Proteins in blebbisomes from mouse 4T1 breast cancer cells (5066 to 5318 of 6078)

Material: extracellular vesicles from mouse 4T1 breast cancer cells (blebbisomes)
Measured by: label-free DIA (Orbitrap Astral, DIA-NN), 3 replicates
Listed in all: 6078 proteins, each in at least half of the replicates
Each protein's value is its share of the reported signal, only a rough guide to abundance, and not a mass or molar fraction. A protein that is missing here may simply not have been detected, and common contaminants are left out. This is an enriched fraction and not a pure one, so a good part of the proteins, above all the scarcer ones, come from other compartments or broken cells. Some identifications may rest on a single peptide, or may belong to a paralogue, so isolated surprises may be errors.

Deubiquitinase OTUD6B (Otud6b): 6.6 ppm; Interleukin-13 receptor subunit alpha-1 (Il13ra1): 6.6 ppm, usual location: membrane; MKI67 FHA domain-interacting nucleolar phosphoprotein (Nifk): 6.6 ppm, usual location: nucleus and nucleolus; Autophagy-related protein 2 homolog B (Atg2b): 6.6 ppm, usual location: preautophagosomal structure membrane and lipid droplet; Lys-63-specific deubiquitinase BRCC36 (Brcc3): 6.6 ppm, usual location: nucleus and cytoplasm; Trinucleotide repeat-containing gene 6C protein (Tnrc6c): 6.6 ppm, detected in 2 of 3; Proto-oncogene c-Rel (Rel): 6.6 ppm, usual location: nucleus; Arginine and glutamate-rich protein 1 (Arglu1): 6.6 ppm, usual location: nucleus and chromosome.
Ethanolamine kinase 1 (Etnk1): 6.6 ppm, usual location: cytoplasm; Hyaluronan mediated motility receptor (Hmmr): 6.6 ppm, usual location: cell surface and cytoplasm; Interferon-inducible double-stranded RNA-dependent protein kinase activator A (Prkra): 6.6 ppm, usual location: cytoplasm and perinuclear region; Protein FAM83D (Fam83d): 6.6 ppm, usual location: cytoplasm and cytoskeleton; Tubulin-specific chaperone E (Tbce): 6.6 ppm, usual location: cytoplasm and cytoskeleton; Epsin-1 (Epn1): 6.6 ppm, usual location: cytoplasm and cell membrane; Chondroitin sulfate synthase 1 (Chsy1): 6.6 ppm, usual location: Golgi and secreted; Beta-1,3-galactosyltransferase 4 (B3galt4): 6.6 ppm, usual location: Golgi.
SH2B adapter protein 1 (Sh2b1): 6.6 ppm, detected in 2 of 3, usual location: cytoplasm and membrane; Mitogen-activated protein kinase kinase kinase 7 (Map3k7): 6.6 ppm, usual location: cytoplasm and cell membrane; Double-stranded RNA-binding protein Staufen homolog 2 (Stau2): 6.6 ppm, usual location: cytoplasm and nucleus; Insulin-like growth factor-binding protein 4 (Igfbp4): 6.5 ppm, usual location: secreted; Telomere length regulation protein TEL2 homolog (Telo2): 6.5 ppm, usual location: cytoplasm and membrane; mRNA-decapping enzyme 1A (Dcp1a): 6.5 ppm, usual location: cytoplasm and p-body; Sodium-independent sulfate anion transporter (Slc26a11): 6.5 ppm, usual location: cell membrane and lysosome; Interferon regulatory factor 6 (Irf6): 6.5 ppm, usual location: nucleus and cytoplasm.
2'-5'-oligoadenylate synthase-like protein 2 (Oasl2): 6.5 ppm; Gigaxonin (Gan): 6.5 ppm, usual location: cytoplasm and cytoskeleton; Serine/threonine-protein kinase D2 (Prkd2): 6.5 ppm, usual location: cytoplasm and cell membrane; F-box only protein 3 (Fbxo3): 6.5 ppm, usual location: nucleus; Ankyrin repeat and SAM domain-containing protein 1A (Anks1a): 6.5 ppm, usual location: cytoplasm and cell projection; La-related protein 7 (Larp7): 6.5 ppm, usual location: nucleus and nucleoplasm; BLOC-1-related complex subunit 5 (Borcs5): 6.5 ppm, usual location: lysosome; Serine/threonine-protein phosphatase 4 regulatory subunit 2 (Ppp4r2): 6.5 ppm, usual location: cytoplasm and cytoskeleton.
Hypoxia-inducible factor 1-alpha inhibitor (Hif1an): 6.5 ppm, usual location: nucleus and cytoplasm; RNA-binding protein Musashi homolog 2 (Msi2): 6.5 ppm, usual location: cytoplasm; Peptidylprolyl isomerase domain and WD repeat-containing protein 1 (Ppwd1): 6.5 ppm, usual location: nucleus; MAP7 domain-containing protein 1 (Map7d1): 6.5 ppm, usual location: cytoplasm and cytoskeleton; Dynactin subunit 5 (Dctn5): 6.5 ppm, usual location: cytoplasm and cytoskeleton; U2 small nuclear ribonucleoprotein B'' (Snrpb2): 6.5 ppm, usual location: nucleus; FYVE, RhoGEF and PH domain-containing protein 1 (Fgd1): 6.5 ppm, usual location: cytoplasm and cell projection; Phosphopantothenate--cysteine ligase (Ppcs): 6.5 ppm, detected in 2 of 3.
Hydroxyacylglutathione hydrolase, mitochondrial (Hagh): 6.4 ppm, usual location: mitochondrion and cytoplasm; Protein PET100 homolog, mitochondrial (Pet100): 6.4 ppm, usual location: membrane and mitochondrion; Negative elongation factor B (Nelfb): 6.4 ppm, usual location: nucleus; Polymerase delta-interacting protein 3 (Poldip3): 6.4 ppm, detected in 2 of 3, usual location: nucleus and cytoplasm; TBC1 domain family member 4 (Tbc1d4): 6.4 ppm, usual location: cytoplasm; GATOR1 complex protein DEPDC5 (Depdc5): 6.4 ppm, detected in 2 of 3, usual location: lysosome and cytoplasm; Tetratricopeptide repeat protein 9A (Ttc9): 6.4 ppm; Eukaryotic translation initiation factor 2D (Eif2d): 6.4 ppm, usual location: cytoplasm.
TBC1 domain family member 24 (Tbc1d24): 6.4 ppm, usual location: cell membrane and cytoplasm; CST complex subunit STN1 (Stn1): 6.4 ppm, usual location: nucleus and chromosome; Platelet-activating factor acetylhydrolase (Pla2g7): 6.4 ppm, usual location: secreted and extracellular space; LIM domain kinase 2 (Limk2): 6.4 ppm, usual location: cytoplasm and cytoskeleton; RNA polymerase-associated protein CTR9 homolog (Ctr9): 6.4 ppm, usual location: nucleus; Protein Wnt-7b (Wnt7b): 6.4 ppm, usual location: secreted and extracellular space; Phosphatidylinositide phosphatase SAC2 (Inpp5f): 6.4 ppm, usual location: membrane and clathrin-coated pit; Coiled-coil domain-containing protein 9 (Ccdc9): 6.4 ppm.
Pleckstrin homology domain-containing family A member 1 (Plekha1): 6.4 ppm, usual location: cytoplasm and cell membrane; Acidic fibroblast growth factor intracellular-binding protein (Fibp): 6.3 ppm, usual location: nucleus and endomembrane system; Oxysterol-binding protein-related protein 5 (Osbpl5): 6.3 ppm, usual location: endoplasmic reticulum; Ankyrin repeat- and BTB/POZ domain-containing protein 3 (Abtb3): 6.3 ppm, usual location: membrane; PIH1 domain-containing protein 1 (Pih1d1): 6.3 ppm, usual location: nucleus; ADP-ribosylation factor GTPase-activating protein 2 (Arfgap2): 6.3 ppm, usual location: cytoplasm and Golgi; Proteasome subunit beta type-9 (Psmb9): 6.3 ppm, usual location: cytoplasm and nucleus; Treacle protein (Tcof1): 6.3 ppm, usual location: nucleus and nucleolus.
Trafficking protein particle complex subunit 9 (Trappc9): 6.3 ppm, usual location: Golgi and endoplasmic reticulum; Vacuolar fusion protein MON1 homolog B (Mon1b): 6.3 ppm; Protein mono-ADP-ribosyltransferase PARP16 (Parp16): 6.3 ppm, usual location: endoplasmic reticulum; Rab GTPase-activating protein 1-like (Rabgap1l): 6.3 ppm, usual location: early endosome and Golgi; JmjC domain-containing protein 8 (Jmjd8): 6.3 ppm, usual location: endoplasmic reticulum and cytoplasm; Transducin beta-like protein 2 (Tbl2): 6.3 ppm; Anoctamin-8 (Ano8): 6.3 ppm, usual location: cell membrane; Kinesin-like protein KIF15 (Kif15): 6.3 ppm, usual location: cytoplasm and cytoskeleton.
IQ calmodulin-binding motif-containing protein 1 (Iqcb1): 6.3 ppm, usual location: cytoplasm and cytoskeleton; Palmitoyltransferase ZDHHC8 (Zdhhc8): 6.3 ppm, usual location: Golgi and mitochondrion; Protein zyg-11 homolog B (Zyg11b): 6.3 ppm; Kinesin light chain 4 (Klc4): 6.3 ppm, usual location: cytoplasm and cytoskeleton; Glutathione S-transferase Mu 3 (Gstm3): 6.3 ppm, usual location: cytoplasm; UPF0235 protein C15orf40 homolog (Q9CRC3): 6.3 ppm; DNA polymerase epsilon catalytic subunit A (Pole): 6.3 ppm, usual location: nucleus; G2/mitotic-specific cyclin-B1 (Ccnb1): 6.3 ppm, usual location: cytoplasm and nucleus.
Integrator complex subunit 9 (Ints9): 6.3 ppm, usual location: nucleus and cytoplasm; Alpha-mannosidase 2C1 (Man2c1): 6.2 ppm, usual location: cytoplasm; Ubiquitin-like modifier-activating enzyme 5 (Uba5): 6.2 ppm, usual location: cytoplasm and nucleus; Craniofacial development protein 1 (Cfdp1): 6.2 ppm, usual location: chromosome and centromere; Guanine nucleotide exchange factor C9orf72 homolog (C9orf72): 6.2 ppm, usual location: nucleus and cytoplasm; Endoribonuclease Dicer (Dicer1): 6.2 ppm, usual location: cytoplasm; Transmembrane protein 135 (Tmem135): 6.2 ppm, usual location: mitochondrion and peroxisome; Thiamine-triphosphatase (Thtpa): 6.2 ppm, usual location: cytoplasm.
Bcl-2-like protein 1 (Bcl2l1): 6.2 ppm, usual location: mitochondrion and nucleus; Interleukin-24 (Il24): 6.2 ppm, usual location: secreted; Fanconi anemia group D2 protein homolog (Fancd2): 6.2 ppm, detected in 2 of 3, usual location: nucleus; Protein DOP1A (Dop1a): 6.2 ppm, usual location: Golgi; Rhophilin-2 (Rhpn2): 6.2 ppm, usual location: cytoplasm and perinuclear region; Riboflavin kinase (Rfk): 6.2 ppm, detected in 2 of 3, usual location: cytoplasm; Calcium/calmodulin-dependent protein kinase kinase 2 (Camkk2): 6.2 ppm, usual location: nucleus and cytoplasm; 5'-AMP-activated protein kinase catalytic subunit alpha-2 (Prkaa2): 6.2 ppm, detected in 2 of 3, usual location: cytoplasm and nucleus.
Cyclin-dependent kinase 19 (Cdk19): 6.2 ppm, usual location: cytoplasm and perinuclear region; Lysosomal enzyme trafficking factor (Lyset): 6.2 ppm, usual location: Golgi; Guanine nucleotide-binding protein-like 3 (Gnl3): 6.2 ppm, usual location: nucleus and nucleolus; Beclin-1 (Becn1): 6.2 ppm, usual location: cytoplasm and Golgi; DENN domain-containing protein 11 (Dennd11): 6.2 ppm; Peroxisomal membrane protein 11A (Pex11a): 6.2 ppm, usual location: peroxisome; Nuclear valosin-containing protein-like (Nvl): 6.1 ppm, usual location: nucleus and nucleolus; Protein-associating with the carboxyl-terminal domain of ezrin (Scyl3): 6.1 ppm, usual location: cytoplasm and Golgi.
E3 ubiquitin-protein ligase LRSAM1 (Lrsam1): 6.1 ppm, usual location: cytoplasm; Tyrosine-protein kinase Fer (Fer): 6.1 ppm, usual location: cytoplasm and cytoskeleton; RNA binding protein fox-1 homolog 2 (Rbfox2): 6.1 ppm, usual location: nucleus and cytoplasm; Protein argonaute-1 (Ago1): 6.1 ppm, usual location: cytoplasm and p-body; Unconventional prefoldin RPB5 interactor (Uri1): 6.1 ppm, usual location: nucleus and cytoplasm; Probable E3 ubiquitin-protein ligase MID2 (Mid2): 6.1 ppm, detected in 2 of 3, usual location: cytoplasm and cytoskeleton; Semaphorin-3F (Sema3f): 6.1 ppm, usual location: secreted; Fibroblast growth factor receptor 2 (Fgfr2): 6.1 ppm, usual location: cell membrane and Golgi.
Collagen alpha-1(XVI) chain (Col16a1): 6.1 ppm, usual location: secreted and extracellular space; Nucleoside diphosphate kinase homolog 7 (Nme7): 6.1 ppm, usual location: cytoplasm and cytoskeleton; Large ribosomal subunit protein eL29 (Rpl29): 6.1 ppm, usual location: cytoplasm; Xylosyltransferase 2 (Xylt2): 6.1 ppm, usual location: Golgi and secreted; E3 ubiquitin-protein ligase SMURF1 (Smurf1): 6.1 ppm, usual location: cytoplasm and cell membrane; A-kinase anchor protein 9 (Akap9): 6 ppm, usual location: Golgi and cytoplasm; Exostosin-1 (Ext1): 6 ppm, usual location: Golgi and endoplasmic reticulum; Phosphatidylinositol 3,4,5-trisphosphate 3-phosphatase and dual-specificity protein phosphatase PTEN (Pten): 6 ppm, detected in 2 of 3, usual location: cytoplasm and nucleus.
Serine/threonine-protein kinase LMTK2 (Lmtk2): 6 ppm, usual location: membrane; Rab GTPase-binding effector protein 1 (Rabep1): 6 ppm, usual location: cytoplasm and early endosome; SH2 domain-containing protein 5 (Sh2d5): 6 ppm, usual location: postsynaptic density; Phosphofurin acidic cluster sorting protein 2 (Pacs2): 6 ppm, usual location: endoplasmic reticulum and mitochondrion; tRNA endonuclease ANKZF1 (Ankzf1): 6 ppm, usual location: cytoplasm; Sterile alpha motif domain-containing protein 9-like (Samd9l): 6 ppm, usual location: early endosome and mitochondrion; HIG1 domain family member 1A, mitochondrial (Higd1a): 6 ppm, usual location: mitochondrion; Probable ATP-dependent RNA helicase DDX49 (Ddx49): 6 ppm, usual location: nucleus and nucleolus.
Serine/threonine-protein kinase ULK3 (Ulk3): 6 ppm, usual location: cytoplasm; EGF-containing fibulin-like extracellular matrix protein 2 (Efemp2): 6 ppm, usual location: secreted and extracellular space; Thioredoxin reductase 3 (Txnrd3): 6 ppm, usual location: cytoplasm and nucleus; MAGUK p55 subfamily member 2 (Mpp2): 6 ppm, usual location: cell projection and dendrite; Protein Noxp20 (Fam114a1): 6 ppm, usual location: cytoplasm; Peroxisomal acyl-coenzyme A oxidase 3 (Acox3): 6 ppm, usual location: peroxisome; CDK2-associated and cullin domain-containing protein 1 (Cacul1): 6 ppm, detected in 2 of 3; Probable E3 ubiquitin-protein ligase IRF2BPL (Irf2bpl): 6 ppm, usual location: nucleus.
E3 ubiquitin-protein ligase RMND5A (Rmnd5a): 6 ppm, usual location: nucleus and nucleoplasm; Tripartite motif-containing protein 3 (Trim3): 6 ppm, detected in 2 of 3, usual location: cytoplasm and early endosome; Katanin p80 WD40 repeat-containing subunit B1 (Katnb1): 6 ppm, usual location: cytoplasm and cytoskeleton; Peroxisomal ATPase PEX1 (Pex1): 5.9 ppm, usual location: cytoplasm and cytosol; Ras-related protein Rab-6B (Rab6b): 5.9 ppm, usual location: Golgi and endoplasmic reticulum; Tudor domain-containing protein 7 (Tdrd7): 5.9 ppm, usual location: cytoplasm; Gamma-tubulin complex component 6 (Tubgcp6): 5.9 ppm, usual location: cytoplasm and cytoskeleton; eIF-2-alpha kinase GCN2 (Eif2ak4): 5.9 ppm, usual location: cytoplasm.
U4/U6 small nuclear ribonucleoprotein Prp4 (Prpf4): 5.9 ppm, usual location: nucleus; Oxysterol-binding protein-related protein 2 (Osbpl2): 5.9 ppm, usual location: cytoplasm and cytosol; Serine/threonine-protein phosphatase 2A 55 kDa regulatory subunit B delta isoform (Ppp2r2d): 5.9 ppm, usual location: cytoplasm; E3 ubiquitin-protein ligase TRIM33 (Trim33): 5.9 ppm, usual location: nucleus; Protein strawberry notch homolog 1 (Sbno1): 5.9 ppm, usual location: nucleus; Nucleolar transcription factor 1 (Ubtf): 5.9 ppm, usual location: nucleus and nucleolus; TBC1 domain family member 23 (Tbc1d23): 5.9 ppm, usual location: Golgi and cytoplasmic vesicle; Rab-like protein 6 (Rabl6): 5.9 ppm, detected in 2 of 3, usual location: nucleus and cytoplasm.
Proteasome inhibitor PI31 subunit (Psmf1): 5.9 ppm, usual location: cytoplasm and endoplasmic reticulum; Calcium-binding and coiled-coil domain-containing protein 1 (Calcoco1): 5.9 ppm, usual location: cytoplasm and nucleus; Splicing regulatory glutamine/lysine-rich protein 1 (Srek1): 5.9 ppm, usual location: nucleus; Integrator complex subunit 3 (Ints3): 5.9 ppm, usual location: nucleus and cytoplasm; Aurora kinase A (Aurka): 5.9 ppm, usual location: cytoplasm and cytoskeleton; Protein S100-A6 (S100a6): 5.9 ppm, usual location: nucleus and cytoplasm; Interleukin-1 receptor-associated kinase 1 (Irak1): 5.9 ppm, detected in 2 of 3, usual location: cytoplasm and nucleus; E3 ubiquitin-protein ligase BRE1A (Rnf20): 5.8 ppm, usual location: nucleus.
Transcription factor E2F4 (E2f4): 5.8 ppm, usual location: nucleus; Integrator complex subunit 10 (Ints10): 5.8 ppm, usual location: nucleus; E3 ubiquitin-protein ligase RNF114 (Rnf114): 5.8 ppm, usual location: cytoplasm and nucleus; Protein N-terminal asparagine amidohydrolase (Ntan1): 5.8 ppm, usual location: cytoplasm; NF-kappa-B inhibitor beta (Nfkbib): 5.8 ppm, usual location: cytoplasm and nucleus; Arrestin domain-containing protein 3 (Arrdc3): 5.8 ppm, usual location: cytoplasm and cell membrane; Solute carrier family 22 member 18 (Slc67a1): 5.8 ppm, usual location: apical cell membrane; Solute carrier family 22 member 4 (Slc22a4): 5.8 ppm, usual location: apical cell membrane and mitochondrion.
Uncharacterized protein C1orf198 homolog (Q8C3W1): 5.8 ppm, usual location: cytoplasm; Leucine-rich repeat-containing protein 58 (Lrrc58): 5.8 ppm; Divergent protein kinase domain 1B (Dipk1b): 5.8 ppm, usual location: endoplasmic reticulum; Telomerase RNA component interacting RNase (Trir): 5.8 ppm, detected in 2 of 3; Protein DOP1B (Dop1b): 5.8 ppm, usual location: early endosome membrane and Golgi; Tumor necrosis factor alpha-induced protein 8-like protein 1 (Tnfaip8l1): 5.8 ppm, detected in 2 of 3, usual location: cytoplasm; Next to BRCA1 gene 1 protein (Nbr1): 5.8 ppm, usual location: cytoplasm and cytoplasmic vesicle; Acyltransferase PGAP2 (Pgap2): 5.8 ppm, usual location: Golgi.
Beta-1,4-galactosyltransferase 4 (B4galt4): 5.8 ppm, usual location: Golgi and secreted; CCR4-NOT transcription complex subunit 11 (Cnot11): 5.8 ppm, usual location: cytoplasm and nucleus; Electron transfer flavoprotein regulatory factor 1 (Etfrf1): 5.8 ppm, usual location: mitochondrion; Dymeclin (Dym): 5.8 ppm, detected in 2 of 3, usual location: cytoplasm and Golgi; Sialidase-3 (Neu3): 5.8 ppm, detected in 2 of 3, usual location: cell membrane and membrane; 4-hydroxyphenylpyruvate dioxygenase-like protein (Hpdl): 5.8 ppm, usual location: mitochondrion; E3 ubiquitin-protein ligase ZNF598 (Znf598): 5.7 ppm, usual location: cytoplasm and cytosol; Protein SERAC1 (Serac1): 5.7 ppm, usual location: mitochondrion and endoplasmic reticulum.
Anaphase-promoting complex subunit 10 (Anapc10): 5.7 ppm; THO complex subunit 6 homolog (Thoc6): 5.7 ppm, usual location: nucleus; DNA-directed RNA polymerases I, II, and III subunit RPABC1 (Polr2e): 5.7 ppm, usual location: nucleus and nucleolus; Serine/threonine-protein phosphatase 6 regulatory ankyrin repeat subunit C (Ankrd52): 5.7 ppm; Pleckstrin homology domain-containing family H member 3 (Plekhh3): 5.7 ppm; Arf-GAP with Rho-GAP domain, ANK repeat and PH domain-containing protein 1 (Arap1): 5.7 ppm, usual location: cytoplasm and Golgi; Aldehyde dehydrogenase family 3 member B2 (Aldh3b2): 5.7 ppm, usual location: lipid droplet; Bcl-2-like protein 13 (Bcl2l13): 5.7 ppm, usual location: mitochondrion.
Tubulin-specific chaperone C (Tbcc): 5.7 ppm, usual location: cytoplasm; Uronyl 2-sulfotransferase (Ust): 5.7 ppm, usual location: Golgi; Replication protein A 32 kDa subunit (Rpa2): 5.7 ppm, usual location: nucleus and pml body; [Pyruvate dehydrogenase (acetyl-transferring)] kinase isozyme 2, mitochondrial (Pdk2): 5.6 ppm, usual location: mitochondrion; Beta-arrestin-2 (Arrb2): 5.6 ppm, usual location: cytoplasm and nucleus; Metal transporter CNNM2 (Cnnm2): 5.6 ppm, usual location: cell membrane; Hamartin (Tsc1): 5.6 ppm, usual location: lysosome and cytoplasm; Target of EGR1 protein 1 (Toe1): 5.6 ppm, usual location: nucleus and nucleolus.
Activated CDC42 kinase 1 (Tnk2): 5.6 ppm, usual location: cell membrane and nucleus; Roquin-1 (Rc3h1): 5.6 ppm, usual location: cytoplasm and p-body; Protein C10 (Grcc10): 5.6 ppm, usual location: cytoplasm; Large ribosomal subunit protein uL30-like 1 (Rpl7l1): 5.6 ppm, detected in 2 of 3; Rho GTPase-activating protein 21 (Arhgap21): 5.6 ppm, usual location: Golgi and cell junction; ER lumen protein-retaining receptor 1 (Kdelr1): 5.6 ppm, usual location: Golgi and cytoplasmic vesicle; Carbohydrate sulfotransferase 12 (Chst12): 5.6 ppm, usual location: Golgi; Bifunctional apoptosis regulator (Bfar): 5.6 ppm, usual location: endoplasmic reticulum.
Cytosolic iron-sulfur assembly component 2A (Ciao2a): 5.6 ppm, usual location: cytoplasm; p53 and DNA damage-regulated protein 1 (Pdrg1): 5.6 ppm, usual location: cytoplasm; Run domain Beclin-1-interacting and cysteine-rich domain-containing protein (Rubcn): 5.6 ppm, usual location: late endosome and lysosome; cAMP-dependent protein kinase catalytic subunit alpha (Prkaca): 5.5 ppm, detected in 2 of 3, usual location: cytoplasm and cell membrane; Swi5-dependent recombination DNA repair protein 1 homolog (Sfr1): 5.5 ppm, usual location: nucleus; Neuronal pentraxin receptor (Nptxr): 5.5 ppm, usual location: membrane; ADP-ribosylation factor-related protein 1 (Arfrp1): 5.5 ppm, detected in 2 of 3, usual location: Golgi; Furin (Furin): 5.5 ppm, usual location: Golgi and cell membrane.
C-Jun-amino-terminal kinase-interacting protein 3 (Mapk8ip3): 5.5 ppm, usual location: cytoplasm and Golgi; Unconventional myosin-X (Myo10): 5.5 ppm, usual location: cytoplasm and cytosol; NADH-ubiquinone oxidoreductase chain 2 (mt-Nd2): 5.5 ppm, usual location: mitochondrion; Serine/threonine-protein kinase 38-like (Stk38l): 5.5 ppm, usual location: cytoplasm and cytoskeleton; PSME3-interacting protein (Psme3ip1): 5.5 ppm, usual location: nucleus; DENN domain-containing protein 2B (Dennd2b): 5.5 ppm, detected in 2 of 3, usual location: cytoplasm and cell cortex; E3 ubiquitin-protein ligase RNF31 (Rnf31): 5.5 ppm, usual location: cytoplasm; Leucine repeat adapter protein 25 (Fam89b): 5.5 ppm, usual location: cytoplasm and cell projection.
Glucosamine-6-phosphate deaminase 2 (Gnpda2): 5.5 ppm, usual location: cytoplasm; Activator of 90 kDa heat shock protein ATPase homolog 2 (Ahsa2): 5.5 ppm; Nuclear cap-binding protein subunit 2 (Ncbp2): 5.4 ppm, usual location: nucleus and cytoplasm; Spermatogenesis-defective protein 39 homolog (Vipas39): 5.4 ppm, usual location: cytoplasm and cytoplasmic vesicle; Serine/threonine-protein phosphatase 4 regulatory subunit 3B (Ppp4r3b): 5.4 ppm, detected in 2 of 3, usual location: cytoplasm and cytoskeleton; Metastasis-associated protein MTA1 (Mta1): 5.4 ppm, usual location: nucleus and cytoplasm; Formin-binding protein 4 (Fnbp4): 5.4 ppm; Cytochrome c oxidase copper chaperone (Cox17): 5.4 ppm, detected in 2 of 3, usual location: mitochondrion and cytoplasm.
Adenosine 5'-monophosphoramidase HINT3 (Hint3): 5.4 ppm, detected in 2 of 3, usual location: cytoplasm and nucleus; Biogenesis of lysosome-related organelles complex 1 subunit 4 (Bloc1s4): 5.4 ppm, usual location: cytoplasm; Probable inactive tRNA-specific adenosine deaminase-like protein 3 (Adat3): 5.4 ppm, detected in 2 of 3; Cytoplasmic phosphatidylinositol transfer protein 1 (Pitpnc1): 5.4 ppm, usual location: cytoplasm and nucleus; Tether containing UBX domain for GLUT4 (Aspscr1): 5.4 ppm, usual location: endomembrane system and endoplasmic reticulum; Mitogen-activated protein kinase 8 (Mapk8): 5.4 ppm, usual location: cytoplasm and nucleus; Type 2 lactosamine alpha-2,3-sialyltransferase (St3gal6): 5.4 ppm, usual location: Golgi; Protein zer-1 homolog (Zer1): 5.4 ppm, detected in 2 of 3.
Pinin (Pnn): 5.4 ppm, usual location: nucleus and cell junction; Vacuolar ATPase assembly protein VMA12 (Vma12): 5.4 ppm, detected in 2 of 3, usual location: cytoplasmic vesicle and copi-coated vesicle membrane; Cytidine deaminase (Cda): 5.4 ppm; Inositol 1,4,5-trisphosphate-gated calcium channel ITPR2 (Itpr2): 5.4 ppm, usual location: endoplasmic reticulum and cytoplasmic vesicle; B2 bradykinin receptor (Bdkrb2): 5.3 ppm, detected in 2 of 3, usual location: cell membrane; SWI/SNF-related matrix-associated actin-dependent regulator of chromatin subfamily E member 1 (Smarce1): 5.3 ppm, usual location: nucleus; Serine/threonine-protein kinase Nek6 (Nek6): 5.3 ppm, usual location: cytoplasm and nucleus; Pre-mRNA-splicing factor SPF27 (Bcas2): 5.3 ppm, usual location: nucleus and nucleolus.
ADP-ribosylation factor-like protein 13B (Arl13b): 5.3 ppm, usual location: cell projection and cilium membrane; Histone chaperone ASF1A (Asf1a): 5.3 ppm, usual location: nucleus and chromosome; Ubiquitin carboxyl-terminal hydrolase 27 (Usp27x): 5.3 ppm, usual location: cytoplasm and cytosol; Beta-1,4-galactosyltransferase 3 (B4galt3): 5.3 ppm, usual location: Golgi; Growth factor receptor-bound protein 7 (Grb7): 5.3 ppm, usual location: cytoplasm and cell projection.